Title: Smallest size-exclusion subpopulation versus bulk small extracellular vesicles from human cardiac progenitor cells

Small extracellular vesicles from the serum-free conditioned medium of cultured human cardiac progenitor cells were separated by size-exclusion chromatography. The last-eluting pool, which holds the smallest particles, is compared here with the unfractionated vesicle preparation.

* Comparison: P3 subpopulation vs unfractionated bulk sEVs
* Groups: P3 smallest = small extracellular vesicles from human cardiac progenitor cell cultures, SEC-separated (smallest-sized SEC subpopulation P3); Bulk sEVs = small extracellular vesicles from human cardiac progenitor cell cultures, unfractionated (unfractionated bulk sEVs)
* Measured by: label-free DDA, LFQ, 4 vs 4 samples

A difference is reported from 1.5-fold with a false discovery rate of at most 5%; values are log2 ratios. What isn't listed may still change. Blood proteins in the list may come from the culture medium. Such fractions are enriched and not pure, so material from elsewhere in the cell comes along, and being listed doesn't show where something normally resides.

Of 782 proteins compared, 51 were higher and 68 lower in “P3 smallest” than in “Bulk sEVs”.

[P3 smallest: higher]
gene name,protein,log2 fold change
CSF1,Macrophage colony-stimulating factor 1,+3.9
AZGP1,Zinc-alpha-2-glycoprotein,+3.9
RARRES1,Retinoic acid receptor responder protein 1,+3.3
LAMA2,Laminin subunit alpha-2,+3.1
FRAS1,Extracellular matrix organizing protein FRAS1,+3.0
LGALS3BP,Galectin-3-binding protein,+2.8
LRP1,Prolow-density lipoprotein receptor-related protein 1,+2.7
PSMA6,Proteasome subunit alpha type-6,+2.2
APP,Amyloid-beta precursor protein,+2.2
GPC1,Glypican-1,+2.0
RELN,Reelin,+1.9
C1R,Complement C1r subcomponent,+1.8
TSPAN4,Tetraspanin-4,+1.7
GPC6,Glypican-6,+1.6
VWF,von Willebrand factor,+1.6
SPARC,SPARC,+1.6
RPL10A,Large ribosomal subunit protein uL1,+1.6
FBLN2,Fibulin-2,+1.6
THBS4,Thrombospondin-4,+1.6
MDH1,"Malate dehydrogenase, cytoplasmic",+1.5
HSPA5,Endoplasmic reticulum chaperone BiP,+1.5
SRGN,Serglycin,+1.5
FAT4,Protocadherin Fat 4,+1.4
PROCR,Endothelial protein C receptor,+1.4
COL4A1,Collagen alpha-1(IV) chain,+1.4
AXL,Tyrosine-protein kinase receptor UFO,+1.3
HSPA4,Heat shock 70 kDa protein 4,+1.3
UGGT1,UDP-glucose:glycoprotein glucosyltransferase 1,+1.3
GPI,Glucose-6-phosphate isomerase,+1.3
FAT1,Protocadherin Fat 1,+1.2
ANXA5,Annexin A5,+1.1
TUBB4A,Tubulin beta-4A chain,+1.1
PSAT1,Phosphoserine aminotransferase,+1.1
BGN,Biglycan,+1.1
ITM2B,Integral membrane protein 2B,+1.0
DCN,Decorin,+1.0
COPG1,Coatomer subunit gamma-1,+1.0
APRT,Adenine phosphoribosyltransferase,+1.0
DNM1L,Dynamin-1-like protein,+1.0
FLNB,Filamin-B,+1.0
RSU1,Ras suppressor protein 1,+0.9
SRPX2,Sushi repeat-containing protein SRPX2,+0.9
FBN2,Fibrillin-2,+0.9
NID1,Nidogen-1,+0.8
DYNC1H1,Cytoplasmic dynein 1 heavy chain 1,+0.8
TUBA1B,Tubulin alpha-1B chain,+0.7
GART,Trifunctional purine biosynthetic protein adenosine-3,+0.6
LAMA4,Laminin subunit alpha-4,+0.6

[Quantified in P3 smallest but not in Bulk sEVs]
gene,description,replicates detected
CALR,Calreticulin,4/4
PSMA2,Proteasome subunit alpha type-2,4/4
DLST,"Dihydrolipoyllysine-residue succinyltransferase component of 2-oxoglutarate dehydrogenase complex, mitochondrial",4/4

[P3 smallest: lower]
gene name,name,log2 fold change
MARCKS,Myristoylated alanine-rich C-kinase substrate,-4.1
ATP2B4,Plasma membrane calcium-transporting ATPase 4,-4.0
TMSB4X,Thymosin beta-4,-3.0
AEBP1,Adipocyte enhancer-binding protein 1,-2.7
BASP1,Brain acid soluble protein 1,-2.6
RPL13,Large ribosomal subunit protein eL13,-2.3
GJA1,Gap junction alpha-1 protein,-2.3
SLC39A10,Zinc transporter ZIP10,-2.1
CXADR,Coxsackievirus and adenovirus receptor,-2.1
COL3A1,Collagen alpha-1(III) chain,-2.1
HLA-A,"HLA class I histocompatibility antigen, A alpha chain",-2.1
VCAN,Versican core protein,-2.0
CD59,CD59 glycoprotein,-1.9
UCHL1,Ubiquitin carboxyl-terminal hydrolase isozyme L1,-1.9
COL1A1,Collagen alpha-1(I) chain,-1.8
MPZL1,Myelin protein zero-like protein 1,-1.8
AHNAK,Neuroblast differentiation-associated protein AHNAK,-1.7
EPB41L2,Band 4.1-like protein 2,-1.6
CD46,Membrane cofactor protein,-1.5
NAPA,Alpha-soluble NSF attachment protein,-1.5
HAPLN1,Hyaluronan and proteoglycan link protein 1,-1.5
MAP4K4,Mitogen-activated protein kinase kinase kinase kinase 4,-1.5
COL1A2,Collagen alpha-2(I) chain,-1.5
RPL7A,Large ribosomal subunit protein eL8,-1.4
BSG,Basigin,-1.4
SNAP23,Synaptosomal-associated protein 23,-1.4
ATP1B3,Sodium/potassium-transporting ATPase subunit beta-3,-1.4
RAB13,Ras-related protein Rab-13,-1.4
NECTIN2,Nectin-2,-1.3
CD151,CD151 antigen,-1.3
CNP,"2',3'-cyclic-nucleotide 3'-phosphodiesterase",-1.3
ZDHHC5,Palmitoyltransferase ZDHHC5,-1.3
PSMD2,26S proteasome non-ATPase regulatory subunit 2,-1.3
MELTF,Melanotransferrin,-1.2
STK24,Serine/threonine-protein kinase 24,-1.2
GNG12,Guanine nucleotide-binding protein G(I)/G(S)/G(O) subunit gamma-12,-1.2
RHOC,Rho-related GTP-binding protein RhoC,-1.2
HAPLN3,Hyaluronan and proteoglycan link protein 3,-1.2
ILF3,Interleukin enhancer-binding factor 3,-1.2
EGFR,Epidermal growth factor receptor,-1.2
H2BC14/H2BC15/H2BC9/…,Histone H2B type 1-M,-1.1
UBC/UBB/UBA52,Polyubiquitin-C,-1.1
CCDC80,Coiled-coil domain-containing protein 80,-1.1
RAC1/RAC3,Ras-related C3 botulinum toxin substrate 1,-1.1
RAB11B/RAB11A,Ras-related protein Rab-11B,-1.1
RPL27A,Large ribosomal subunit protein uL15,-1.1
ATP1A1,Sodium/potassium-transporting ATPase subunit alpha-1,-1.1
RAC2,Ras-related C3 botulinum toxin substrate 2,-1.0
RPL14,Large ribosomal subunit protein eL14,-1.0
ITGB1,Integrin beta-1,-1.0
RHOA,Transforming protein RhoA,-1.0
DSTN,Destrin,-1.0
RRAS2,Ras-related protein R-Ras2,-1.0
LTBP2,Latent-transforming growth factor beta-binding protein 2,-0.9
RPS3A,Small ribosomal subunit protein eS1,-0.9
STOM,Stomatin,-0.9
SRPX,Sushi repeat-containing protein SRPX,-0.9
RPS6,Small ribosomal subunit protein eS6,-0.9
GNAI2,Guanine nucleotide-binding protein G(i) subunit alpha-2,-0.9
MYL6,Myosin light polypeptide 6,-0.9
ITGA2,Integrin alpha-2,-0.9
RPL28,Large ribosomal subunit protein eL28,-0.8
PTGFRN,Prostaglandin F2 receptor negative regulator,-0.8
PFN1,Profilin-1,-0.8
EPHA2,Ephrin type-A receptor 2,-0.8
RPS8,Small ribosomal subunit protein eS8,-0.8
RAB6A/RAB6B,Ras-related protein Rab-6A,-0.7
CTNNA1,Catenin alpha-1,-0.6

The smallest pool gains secreted and matrix-associated proteins (CSF1, zinc-alpha-2-glycoprotein, LGALS3BP, laminin alpha-2, SPARC), ER chaperones such as BiP and calreticulin, and proteasome alpha subunits. Membrane and cortical proteins such as MARCKS, BASP1, ATP2B4, basigin, CD59 and HLA-A fall. Part of this pool may be protein complexes or soluble matrix that co-elute with very small vesicles rather than vesicles themselves.